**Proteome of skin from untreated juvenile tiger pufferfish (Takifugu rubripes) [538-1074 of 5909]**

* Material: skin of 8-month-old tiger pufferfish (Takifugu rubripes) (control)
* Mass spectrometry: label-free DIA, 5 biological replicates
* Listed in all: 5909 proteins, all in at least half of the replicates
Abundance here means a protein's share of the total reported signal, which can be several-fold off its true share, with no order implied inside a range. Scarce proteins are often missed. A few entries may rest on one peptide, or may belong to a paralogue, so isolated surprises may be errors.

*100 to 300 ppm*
* Musculoskeletal embryonic nuclear protein 1 (A0A3B5JXQ4)
* Ig-like domain-containing protein (A0A3B5JYE9)
* protein disulfide-isomerase (A0A3B5K208)
* Ig-like domain-containing protein (A0A3B5K7D6)
* Uncharacterized protein (A0A3B5K7P7)
* Uncharacterized protein (A0A3B5K968)
* Galectin (A0A3B5KC66)
* Septin 7b (A0A3B5KF12)
* Tyrosine 3-monooxygenase/tryptophan 5-monooxygenase activation protein beta (A0A3B5KF61)
* Ig-like domain-containing protein (A0A3B5KG98)
* PWWP domain-containing protein (A0A3B5KIK6)
* T-complex protein 1 subunit gamma (A0A3B5KK38)
* Sushi domain-containing protein (A0A674MB41)
* UPAR/Ly6 domain-containing protein (A0A674MB86)
* Phosphoglucomutase-1 (A0A674MBC7)
* Aconitate hydratase, mitochondrial (A0A674MFK6)
* NACHT domain-containing protein (A0A674MGJ3)
* Tubulin folding cofactor B (A0A674MJ14)
* 40S ribosomal protein S27 (A0A674MP49)
* Sushi domain-containing protein (A0A674MPT3)
* Alkaline phosphatase (A0A674MQZ7)
* Myosin motor domain-containing protein (A0A674MWW7)
* Latexin (A0A674MY16)
* Laminin, gamma 1 (A0A674MZK9)
* Ig-like domain-containing protein (A0A674N0Q9)
* Small ubiquitin-related modifier (A0A674N2L5)
* Myosin-11 (A0A674N5Y4)
* Myomesin 1a (skelemin) (A0A674N6H1)
* Ig-like domain-containing protein (A0A674N6V4)
* Glia maturation factor beta (A0A674NM77)
* Translocon-associated protein subunit delta (A0A674NTB5)
* Eukaryotic translation initiation factor 5A (A0A674P3U9)
* H15 domain-containing protein (A0A674PBR0)
* Glycerol-3-phosphate dehydrogenase (A0A674PG06)
* Alanine--tRNA ligase (AARS)
* Low molecular weight phosphotyrosine protein phosphatase (ACP1)
* Actin, cytoplasmic 3 (actbc)
* Retinal dehydrogenase 2 (aldh1a2)
* Apolipoprotein A-IV1 (apoA-IV1)
* ADP-ribosylation factor 3 (arf3)
* Arsenite methyltransferase (as3mt)
* ATP synthase subunit d, mitochondrial (ATP5PD)
* H(+)-transporting two-sector ATPase (ATP6V1A)
* Bleomycin hydrolase (blmh)
* Basigin (bsg)
* Calcium binding protein 39 like (cab39l)
* Calumenin (calu)
* Caveolae associated protein 2 (cavin2)
* T-complex protein 1 subunit eta (cct7)
* CD44 antigen (cd44)
* Clathrin light chain (clta)
* Cytosolic non-specific dipeptidase (cndp2)
* Calponin (CNN1)
* 2',3'-cyclic-nucleotide 3'-phosphodiesterase (cnp)
* Collagen type IV alpha 1 chain (COL4A1)
* Citrate synthase (cs)
* Macrophage colony-stimulating factor 1 receptor 2 (csf1r2)
* Catenin delta-1 (CTNND1)
* Cathepsin La (ctsla)
* Death-associated protein (dap)
* Aspartate--tRNA ligase, cytoplasmic (dars1)
* Dolichyl-diphosphooligosaccharide--protein glycosyltransferase 48 kDa subunit (ddost)
* Elongation factor 1-beta (eef1b2)
* Eukaryotic translation initiation factor 4H (eif4h)
* Protein disulfide-isomerase A3 (ERP60)
* S-formylglutathione hydrolase (esd)
* coagulation factor Xa (F10)
* Fibrinogen like 2 (fgl2)
* FMR1 autosomal homolog 1 (fxr1)
* Glutamate dehydrogenase (glud1b)
* Guanine nucleotide-binding protein G(I)/G(S)/G(T) subunit beta-1 (gnb1)
* Glutathione reductase (gsr)
* Far upstream element (FUSE) binding protein 1 (H2SEZ4)
* Ig-like domain-containing protein (H2SGE6)
* Laminin, alpha 4 (H2SKS6)
* non-specific serine/threonine protein kinase (H2SZW5)
* KH domain containing, RNA binding, signal transduction associated 1a (H2TKG0)
* D-3-phosphoglycerate dehydrogenase (H2V969)
* Large ribosomal subunit protein eL38 (H2VA08)
* Trifunctional enzyme subunit beta, mitochondrial (hadhb)
* Histidine--tRNA ligase, cytoplasmic (hars1)
* Heat shock protein family B (small) member 7 (hspb7)
* Heat shock protein, alpha-crystallin-related, b11 (hspb9l)
* MICOS complex subunit MIC60 (immt)
* IQ motif containing GTPase activating protein 1 (iqgap1)
* Integrin alpha-6-like (ITGA6)
* Integrin beta (itgb4)
* Inter-alpha-trypsin inhibitor heavy chain 2 (itih2)
* Fibronectin (LOC101061998)
* Protein tyrosine phosphatase 4A2 (LOC101062700)
* Proteasome subunit alpha type (LOC101062730)
* RNA-binding protein FUS (LOC101062985)
* Lipocalin-like (LOC101063432)
* Glutamine amidotransferase-like class 1 domain-containing protein 3A, mitochondrial (LOC101063493)
* High mobility group-T protein-like (LOC101063630)
* Calpain-1 catalytic subunit (LOC101063922)
* A-kinase anchor protein 12 (LOC101064039)
* Desmoglein-2-like (LOC101064287)
* Extracellular matrix protein 1-like (LOC101064312)
* Septin-2 (LOC101064433)
* Troponin I, slow skeletal muscle-like (LOC101065088)
* Annexin (LOC101065398)
* Interferon regulatory factor 2-binding protein 2-A-like (LOC101065615)
* High mobility group protein B2 (LOC101065917)
* Tumor protein D52 (LOC101066435)
* Small nuclear ribonucleoprotein E (LOC101067277)
* thioredoxin-disulfide reductase (LOC101068545)
* Complement C1q tumor necrosis factor-related protein 3-like (LOC101068573)
* glutathione transferase (LOC101068776)
* Lamina-associated polypeptide 2, isoforms beta/delta/epsilon/gamma-like (LOC101068917)
* Proteasome subunit alpha type (LOC101069157)
* Si:ch73-265h17.1 (LOC101069488)
* Large ribosomal subunit protein uL16 (LOC101069574)
* Coronin (LOC101069823)
* Hyaluronan and proteoglycan link protein 1 (LOC101070152)
* Dipeptidyl peptidase 4-like (LOC101070513)
* Phosphoglucomutase-like protein 5 (LOC101070704)
* Cysteine and glycine-rich protein 2 (LOC101070997)
* Probable C->U-editing enzyme APOBEC-2 (LOC101071263)
* Complement component c3b, tandem duplicate 2 (LOC101071828)
* Cellular retinoic acid-binding protein 2 (LOC101072362)
* complement subcomponent C1r (LOC101072695)
* ADP-ribosylation factor (LOC101072777)
* Twinfilin-1 (LOC101073001)
* Myosin-binding protein C, fast-type-like (LOC101073795)
* Serine/arginine-rich splicing factor 3 (LOC101073924)
* Serine/threonine-protein phosphatase (LOC101073968)
* Troponin C, skeletal muscle (LOC101074449)
* Alpha-L-fucosidase (LOC101074759)
* Laminin subunit beta-1-like (LOC101075179)
* Extended synaptotagmin-1 (LOC101075621)
* ATPase inhibitor, mitochondrial (LOC101076253)
* GDP-L-fucose synthase (LOC101076604)
* Cathepsin B (LOC101076659)
* Sorting nexin-1-like (LOC101077110)
* Thymus-specific serine protease-like (LOC101077186)
* H-2 class II histocompatibility antigen, E-S beta chain-like (LOC101077981)
* glutamine--fructose-6-phosphate transaminase (isomerizing) (LOC101078323)
* Nucleophosmin 1 (LOC101078706)
* Myosin light polypeptide 6-like (LOC101078789)
* Glutathione peroxidase (LOC101079245)
* Ig-like domain-containing protein (LOC101079737)
* Zyxin (LOC105416730)
* Septin (LOC105418334)
* Stress-70 protein, mitochondrial (LOC115252364)
* LIM domain containing preferred translocation partner in lipoma (lpp)
* Microtubule-associated protein RP/EB family member 1 (mapre1)
* interstitial collagenase (mmpf1)
* Musculoskeletal embryonic nuclear protein 1 (mustn1b)
* Major vault protein (mvp)
* Interferon-induced GTP-binding protein Mx (Mx)
* Aminopeptidase like 1 (npepl1)
* Actin, alpha anomalous (P53483)
* PurE domain-containing protein (paics)
* Pyruvate dehydrogenase E1 component subunit beta (pdhb)
* PDZ and LIM domain 1 (pdlim1)
* Prefoldin subunit 2 (pfdn2)
* Prohibitin (phb2)
* Phosphoglycerate dehydrogenase (phgdh)
* Periplakin (ppl)
* Serine/threonine-protein phosphatase (PPP2CB)
* Phosphoserine aminotransferase (psat1)
* Proteasome subunit alpha type (psma3)
* Proteasome subunit beta (psmb1)
* 26S proteasome regulatory subunit 6B (psmc4)
* Proteasome 26S subunit, non-ATPase 14 (psmd14)
* Ras-related protein Rab-10 (rab10)
* Ras-related protein Rab-2A (rab2a)
* RAN binding protein 1 (ranbp1)
* RNA-binding protein 8A (rbm8a)
* RNA binding motif protein X-linked (rbmx)
* Ribosomal protein (rpl10a)
* Large ribosomal subunit protein uL13 (rpl13a)
* Large ribosomal subunit protein eL14 (rpl14)
* Ribosomal protein L15 (rpl15)
* Ribosomal protein L19 (RPL19)
* Large ribosomal subunit protein eL8 (rpl7a)
* Dolichyl-diphosphooligosaccharide--protein glycosyltransferase subunit 1 (rpn1)
* Small ribosomal subunit protein uS9 (rps16)
* Small ribosomal subunit protein eS17 (RPS17)
* 40S ribosomal protein S4 (rps4x)
* Septin (septin2)
* SET nuclear proto-oncogene (set)
* Endophilin-B2 (SH3GLB2)
* Sex hormone-binding globulin (shbg)
* Sialic acid acetylesterase (siae)
* Solute carrier family 25 member 3 (slc25a3)
* Superoxide dismutase (sod1)
* Activated RNA polymerase II transcriptional coactivator p15 (sub1)
* Troponin T, slow skeletal muscle (TNNT1)
* Tumor protein, translationally-controlled 1 (tpt1)
* Thioredoxin domain-containing protein 12 (txndc12)
* Thioredoxin domain-containing protein 17 (txndc17)
* Ubiquitin like modifier activating enzyme 1 (uba1)
* Ubiquitin carboxyl-terminal hydrolase (uchl1)
* Uridine 5'-monophosphate synthase (umps)
* Non-selective voltage-gated ion channel VDAC1 (vdac1)
* Hemopexin (Wap65)
* Tyrosine--tRNA ligase (yars1)
* Y-box binding protein 1 (ybx1)
* Zinc finger protein 185 with LIM domain (znf185)

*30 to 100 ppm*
* Ig-like domain-containing protein (A0A0A8JC37)
* Pyridoxal kinase (A0A3B5JUT4)
* Large ribosomal subunit protein uL23 (A0A3B5JY71)
* Adenylosuccinate lyase (A0A3B5JZN2)
* RRM domain-containing protein (A0A3B5K0I1)
* 60S ribosomal protein L13 (A0A3B5K0R6)
* Tpd52 like 1 (A0A3B5K0V9)
* Serpin domain-containing protein (A0A3B5K3A4)
* Granulins domain-containing protein (A0A3B5K7M7)
* 3-hydroxyacyl-CoA dehydrogenase (A0A3B5K7N1)
* TAP binding protein (tapasin), tandem duplicate 2 (A0A3B5K9G5)
* Interferon-induced GTP-binding protein Mx (A0A3B5KBP9)
* Si:dkey-85k7.11 (A0A3B5KF21)
* NADH-cytochrome b5 reductase (A0A3B5KFL0)
* H1.0 linker histone (A0A3B5KFL9)
* Ubiquitin carboxyl-terminal hydrolase (A0A3B5KHK4)
* GLI pathogenesis-related 2, like (A0A3B5KIQ7)
* Radixin (A0A3B5KL40)
* Pterin-4-alpha-carbinolamine dehydratase (A0A3B5KLB2)
* EH-domain containing 4 (A0A3B5KQW1)
* CCHC-type zinc finger nucleic acid binding protein (A0A3B5KS00)
* Septin (A0A674M968)
* calcium/calmodulin-dependent protein kinase (A0A674M9K0)
* Protein disulfide-isomerase (A0A674M9S8)
* Uncharacterized protein (A0A674MA30)
* Ubiquinol-cytochrome c reductase core protein 1 (A0A674MAB3)
* Pyruvate dehydrogenase E1 component subunit alpha (A0A674MAJ1)
* Vimentin like (A0A674MAQ2)
* Succinyl-CoA:3-ketoacid-coenzyme A transferase (A0A674MB81)
* E2 ubiquitin-conjugating enzyme (A0A674MBG9)
* Heat shock protein 4b (A0A674MC70)
* Ig-like domain-containing protein (A0A674MEA7)
* Isocitrate dehydrogenase (A0A674MF02)
* Proteasome 26S subunit, ATPase 6 (A0A674MFT1)
* phosphopyruvate hydratase (A0A674MGF9)
* Myosin-11 (A0A674MH92)
* Heterogeneous nuclear ribonucleoprotein K (A0A674MPJ6)
* Serpin domain-containing protein (A0A674MQX0)
* Pyruvate carboxylase (A0A674MTB8)
* Polyadenylate-binding protein (A0A674MUG1)
* Cystatin C (amyloid angiopathy and cerebral hemorrhage) (A0A674MWV1)
* Ig-like domain-containing protein (A0A674N3R9)
* Deoxyhypusine synthase (A0A674N545)
* Pre-mRNA-processing factor 19 (A0A674N7K4)
* Ras-related protein Rab-3 (A0A674NC36)
* Malate dehydrogenase, mitochondrial (A0A674NML7)
* Large ribosomal subunit protein uL29 (A0A674NPZ3)
* Complement component C8 beta chain (A0A674NRA1)
* Dystrobrevin (A0A674NS75)
* Actin-related protein 2/3 complex subunit 4 (A0A674NW46)
* Protein SEC13 homolog (A0A674P9F0)
* Small nuclear ribonucleoprotein G (A0A674PD96)
* L-gulonate 3-dehydrogenase (A0A674PEW1)
* FinTRIM family, member 82 (A0A674PFE2)
* Costars family protein ABRACL (abracl)
* acetyl-CoA C-acetyltransferase (acat1)
* Adducin 1 (add1)
* GTP:AMP phosphotransferase AK3, mitochondrial (AK3)
* GTP:AMP phosphotransferase AK3, mitochondrial (ak4)
* Hydroperoxide isomerase ALOXE3-like (ALOXE3)
* AMP deaminase (AMPD3)
* AP-2 complex subunit alpha (AP2A2)
* Apolipoprotein A-IV (apoA-IV4)
* Coatomer subunit delta (arcn1)
* PRA1 family protein (arl6ip5)
* Actin-related protein 2/3 complex subunit 3 (arpc3)
* Bifunctional purine biosynthesis protein ATIC (atic)
* Copper transport protein ATOX1 (atox1)
* ATP synthase subunit (atp5mg)
* AU RNA binding protein/enoyl-CoA hydratase (auh)
* Barrier to autointegration factor 1 (banf1)
* Dehydrogenase/reductase SDR family member 6 (bdh2)
* Chromosome 15 C11orf54 homolog (c15h11orf54)
* Complement C6 (c6)
* Complement C8 alpha chain (c8a)
* Carbonic anhydrase 6 (CA6)
* Calcium regulated heat stable protein 1 (carhsp1)
* Caspase-3 (CASP3)
* Caveolae associated protein 1 (CAVIN1)
* T-complex protein 1 subunit epsilon (cct5)
* T-complex protein 1 subunit zeta (cct6a)
* T-complex protein 1 subunit theta (cct8)
* Cell division control protein 42 homolog (CDC42)
* Cholesteryl ester transfer protein (cetp)
* C-type lectin domain family 3, member Ba (CLEC3B)
* Clusterin (clu)
* UMP-CMP kinase (CMPK1)
* Cytidine/uridine monophosphate kinase 2 (CMPK2)
* Coronin (CORO1C)
* Carboxypeptidase X (M14 family), member 1a (CPXM1)
* Cysteine and glycine rich protein 3 (csrp3)
* Catenin alpha-1 (ctnna1)
* CTP synthase (ctps1)
* Cathepsin D (CTSD1)
* Pro-cathepsin H (ctsh)
* Cortactin (CTTN)
* DAB adaptor protein 2 (dab2)
* Dynactin subunit 2 (dctn2)
* Dimethylarginine dimethylaminohydrolase 1 (ddah1)
* ATP-dependent RNA helicase (ddx1)
* Acetyltransferase component of pyruvate dehydrogenase complex (dlat)
* Dihydrolipoyllysine-residue succinyltransferase component of 2-oxoglutarate dehydrogenase complex, mitochondrial (dlst)
* DnaJ heat shock protein family (Hsp40) member B1 (dnajb1)
* Interferon-induced GTP-binding protein Mx (dnm2)
* Aspartyl aminopeptidase (dnpep)
* protein-synthesizing GTPase (eif2s3)
* Eukaryotic translation initiation factor 3 subunit A (EIF3A)
* Eukaryotic translation initiation factor 3 subunit F (EIF3F)
* Eukaryotic translation initiation factor 3 subunit I (eif3i)
* Eukaryotic translation initiation factor 3 subunit K (EIF3K)
* Eukaryotic translation initiation factor 4B (eif4b)
* EMAP like 2 (eml2)
* EMAP like 4 (EML4)
* Ectonucleotide pyrophosphatase/phosphodiesterase 2 (enpp2l)
* Mammalian ependymin-related protein 1 (epdr1)
* Glutamyl-prolyl-tRNA synthetase 1 (eprs1)
* Eukaryotic peptide chain release factor subunit 1 (etf1a)
* EWS RNA binding protein 1 (ewsr1)
* Coagulation factor IX (F9)
* Fermitin family member 2 (fermt2)
* Fumarate hydratase, mitochondrial (FH)
* peptidylprolyl isomerase (fkbp2)
* peptidylprolyl isomerase (FKBP3)
* Filamin-B-like (FLNB)
* Protein farnesyltransferase/geranylgeranyltransferase type-1 subunit alpha (fnta)
* Glucose-6-phosphate 1-dehydrogenase (g6pd)
* UDP-glucose 4-epimerase (gale)
* Glucosidase II alpha subunit (GANAB)
* Lactoylglutathione lyase (glo1)
* Glutaredoxin 5 (glrx5)
* GMP synthase (glutamine-hydrolyzing) (gmps)
* G protein subunit beta 4 (gnb4)
* Glycerol-3-phosphate dehydrogenase [NAD(+)], cytoplasmic (gpd1)
* alanine transaminase (GPT)
* Glyoxylate reductase/hydroxypyruvate reductase a (grhpra)
* Large ribosomal subunit protein eL27 (H2RJS4)
* SH3 domain-binding glutamic acid-rich-like protein (H2RSU1)
* Calpain catalytic domain-containing protein (H2RUW2)
* E2 ubiquitin-conjugating enzyme (H2S6C7)
* Methionine aminopeptidase (H2T7G1)
* Electron transfer flavoprotein subunit alpha (H2TC41)
* Galectin (H2TDZ2)
* Jupiter microtubule associated homolog 1b (H2TWV3)
* Potassium channel tetramerisation domain containing 12.2 (H2V4M6)
* NPC intracellular cholesterol transporter 2 (H2VC08)
* enoyl-CoA hydratase (hadha)
* Adenosine 5'-monophosphoramidase HINT1 (hint1)
* Huntingtin interacting protein 1 (hip1)
* Heterogeneous nuclear ribonucleoprotein U-like protein 1 (HNRNPUL1)
* Isocitrate dehydrogenase (IDH3A)
* IGHV2S11 (IgVH)
* Karyopherin subunit beta 1 (kpnb1)
* small monomeric GTPase (kras)
* Kinectin 1 (ktn1)
* Laminin subunit alpha 3 (LAMA3)
* Glutathione S-transferase LANCL1 (lancl1)
* Galectin 3 binding protein, tandem duplicate 2 (lgals3bp)
* LIM and cysteine rich domains 1 (lmcd1)
* Lamin B1 (lmnb1)
* Tissue factor (LOC101061223)
* Indian hedgehog B protein-like (LOC101061568)
* Septin-9-like (LOC101061713)
* 26S proteasome regulatory subunit 8 (LOC101062380)
* Interferon-inducible GTPase 5-like (LOC101062446)
* Electron transfer flavoprotein subunit beta (LOC101062466)
* Fibrillin-2 (LOC101062574)
* inorganic diphosphatase (LOC101062668)
* Vasodilator stimulated phosphoprotein a (LOC101062854)
* Dynein light chain (LOC101063088)
* Cytochrome b-c1 complex subunit 2, mitochondrial-like (LOC101063187)
* creatine kinase (LOC101063272)
* Chloride intracellular channel protein (LOC101063406)
* Digestive cysteine proteinase 1-like (LOC101063660)
* Carboxylic ester hydrolase (LOC101063701)
* Gamma-adducin-like (LOC101064298)
* Four and a half LIM domains protein 2-like (LOC101065204)
* POF1B actin binding protein (LOC101065827)
* Coagulation factor X-like (LOC101066031)
* Arachidonate 5-lipoxygenase a (LOC101066485)
* Interferon-induced protein 44-like (LOC101066775)
* AP complex subunit beta (LOC101066950)
* Uridylate-specific endoribonuclease (LOC101067060)
* Reticulocalbin-1 (LOC101067243)
* Protein SSUH2 homolog (LOC101067403)
* Complement C3-like (LOC101067488)
* Glypican-1 (LOC101067506)
* Erlin-1 (LOC101067994)
* Transthyretin (LOC101068436)
* Adenosine kinase (LOC101068683)
* Ubiquitin-conjugating enzyme E2 L3-like (LOC101070351)
* Lysyl oxidase homolog (LOC101070353)
* P2X purinoceptor (LOC101070550)
* Eosinophil peroxidase-like (LOC101070585)
* Phosphoglycerate mutase (LOC101071060)
* Calcium-transporting ATPase (LOC101071061)
* Peptidyl-prolyl cis-trans isomerase (LOC101071268)
* Coagulation factor XIII A chain-like (LOC101071398)
* Serine/threonine-protein phosphatase 2A 55 kDa regulatory subunit B (LOC101071776)
* Amino acid transporter (LOC101071892)
* Neuronal-specific septin-3-like (LOC101072030)
* Programmed cell death protein 4-like (LOC101072272)
* Vacuolar proton pump subunit B (LOC101072524)
* Tubulin beta chain (LOC101072579)
* UPAR/Ly6 domain-containing protein (LOC101072621)
* Protein DDI1 homolog 2 (LOC101072643)
* Cytochrome b-c1 complex subunit 7 (LOC101073009)
* Putative methyltransferase DDB_G0268948 (LOC101073661)
* Annexin (LOC101073972)
* Beta-centractin (LOC101074115)
* Ras-related protein Rab-11B (LOC101074373)
* Protein mago nashi homolog (LOC101074452)
* Tubulin alpha chain (LOC101074770)
* Actin-related protein 3-like (LOC101074914)
* Basement membrane-specific heparan sulfate proteoglycan core protein-like (LOC101075099)
* LIM domain-containing protein (LOC101075215)
* Plasminogen activator inhibitor 1 RNA-binding protein-like (LOC101075259)
* Annexin (LOC101075366)
* H-2 class I histocompatibility antigen, alpha chain-like (LOC101075417)
* Transmembrane protein 109-like (LOC101075608)
* Heat shock cognate 71 kDa protein-like (LOC101075813)
* Heterogeneous nuclear ribonucleoprotein A/B (LOC101076059)
* RNA helicase (LOC101076470)
* Ras-related protein Rab-3 (LOC101076610)
* Lysosomal alpha-glucosidase-like (LOC101076752)
* Aldehyde dehydrogenase, mitochondrial (LOC101077479)
* Elongation factor Tu (LOC101077552)
* Heterogeneous nuclear ribonucleoprotein A1 (LOC101077619)
* Cytochrome c oxidase subunit (LOC101077666)
* small monomeric GTPase (LOC101078239)
* RNA helicase (LOC101078303)
* Aly/REF export factor (LOC101078406)
* Phosphoinositide phospholipase C (LOC101078575)
* Vacuolar protein sorting-associated protein 35 (LOC101078809)
* sphinganine-1-phosphate aldolase (LOC101078824)
* Serine/arginine-rich splicing factor 9-like (LOC101079137)
* Actin-related protein 2/3 complex subunit 1A-A-like (LOC101079431)
* Dihydropyrimidinase-related protein 2 (LOC101079435)
* Gastrotropin (LOC101079683)
* Histidine-rich glycoprotein-like (LOC101079797)
* Glutathione peroxidase (LOC101080072)
* Proliferation-associated protein 2G4 (LOC101080185)
* DELTA-stichotoxin-Hmg2b-like (LOC105416477)
* Properdin-like (LOC105416506)
* Target of Nesh-SH3-like (LOC105417087)
* C1q domain-containing protein (LOC105418295)
* UPAR/Ly6 domain-containing protein (LOC105419566)
* Deoxyribonuclease-2-alpha (LOC105419671)
* Kallikrein-8-like (LOC105419868)
* UPAR/Ly6 domain-containing protein (LOC105419980)
* Cytochrome c oxidase subunit 6C (LOC115246437)
* Hsc70-interacting protein-like (LOC115248451)
* U6 snRNA-associated Sm-like protein LSm3 (LSM3)
* Latent transforming growth factor beta binding protein 2 (ltbp2)
* Mitogen-activated protein kinase (mapk1)
* Myristoylated alanine-rich C-kinase substrate (marcks)
* Phosphatidylinositol transfer protein beta isoform (MN1)
* Myosin heavy chain (MYHM2528-1)
* Myozenin 1 (MYOZ1)
* Myozenin 2b (myoz2b)
* Myozenin 3 (myoz3)
* Nicotinamide phosphoribosyltransferase (NAMPT)
* Nuclear receptor corepressor 2 (ncor2)
* Neurofilament medium polypeptide (nefm)
* N-acetylneuraminate lyase (npl)
* NSFL1 cofactor p47 (nsfl1c)
* Galectin-8-like (NT5C1A)
* Programmed cell death 5 (pdcd5)
* Programmed cell death 6 interacting protein (pdcd6ip)
* Xaa-Pro dipeptidase (pepd)
* ATP-dependent 6-phosphofructokinase (PFKP)
* Peptidoglycan recognition protein 2 (pglyrp2)
* Plakophilin 1 (PKP1)
* Phospholipase (pld1)
* Plexin b2a (plxnb2a.1)
* DNA-directed DNA polymerase (POLQ)
* Peptidyl-prolyl cis-trans isomerase (ppih)
* Peptidyl-prolyl cis-trans isomerase (ppil1)
* Peroxiredoxin 3 (prdx3)
* Protein kinase C (prkcb)
* type I protein arginine methyltransferase (prmt1)
* Pre-mRNA processing factor 39 (prpf39)
* Proteasome subunit beta (psmb2)
* Proteasome subunit beta (psmb3)
* Proteasome 26S subunit, ATPase 1 (psmc1)
* Proteasome 26S subunit, ATPase 3 (psmc3)
* Proteasome 26S subunit, non-ATPase 12 (psmd12)
* 26S proteasome non-ATPase regulatory subunit 13 (psmd13)
* Proteasome 26S subunit, non-ATPase 7 (psmd7)
* Prostaglandin E synthase 3 (ptges3b)
* Transcriptional activator protein Pur-beta (PURB)
* CARD domain-containing protein (pycard)
* Intestine mucus lectin (Q805D9)
* Glutathione S-transferase omega (Q90XY6)
* Ras-related protein Rab-21 (rab21)
* Ras-related protein Rab (rab32)
* RAB35, member RAS oncogene family (rab35)
* small monomeric GTPase (RAB5C)
* Arginine--tRNA ligase, cytoplasmic (rars1)
* Reactive intermediate imine deaminase A homolog (rida)
* Chromosome 5 open reading frame 51 (rimoc1)
* ribose-5-phosphate isomerase (rpia)
* Large ribosomal subunit protein eL34 (rpl34)
* Large ribosomal subunit protein eL6 (rpl6)
* Dolichyl-diphosphooligosaccharide--protein glycosyltransferase subunit 2 (rpn2)
* Small ribosomal subunit protein uS17 (rps11)
* Small ribosomal subunit protein eS24 (rps24)
* Reticulon (rtn4)
* RNA transcription, translation and transport factor protein (rtraf)
* SAP domain containing ribonucleoprotein (sarnp)
* Serpin family A member 10 (SERPINA10)
* Staphylococcal nuclease domain-containing protein (SN4TDR)
* Gamma-synuclein (SNCG)
* Small nuclear ribonucleoprotein Sm D1 (snrpd1)
* Small nuclear ribonucleoprotein Sm D2 (snrpd2)
* Small nuclear ribonucleoprotein Sm D3 (snrpd3)
* Superoxide dismutase (SOD3)
* Signal peptidase complex subunit 3 (spcs3)
* EF-hand domain-containing protein (sri)
* Small RNA binding exonuclease protection factor La (ssb)
* Translocon-associated protein subunit alpha (ssr1)
* STEAP4 metalloreductase (steap4)
* Stress-induced-phosphoprotein 1 (stip1)
* Syntaxin-7 (stx7)
* Succinate--CoA ligase (SUCLA2)
* Synaptotagmin binding cytoplasmic RNA interacting protein (syncrip)
* T-complex protein 1 subunit alpha (tcp1)
* Tetraspanin (tspan8)
* Splicing factor U2AF subunit (u2af2)
* UDP-N-acetylglucosamine pyrophosphorylase 1 (uap1)
* E2 ubiquitin-conjugating enzyme (ube2h)
* Ubiquitin-like protein 5 (UBL5)
* UBX domain protein 1 (ubxn1)
* UTP--glucose-1-phosphate uridylyltransferase (UGP2)
* Ubiquitin carboxyl-terminal hydrolase (usp5)
* Voltage-dependent anion-selective channel protein 3 (vdac3)
* WASP-interacting protein (Waspipb)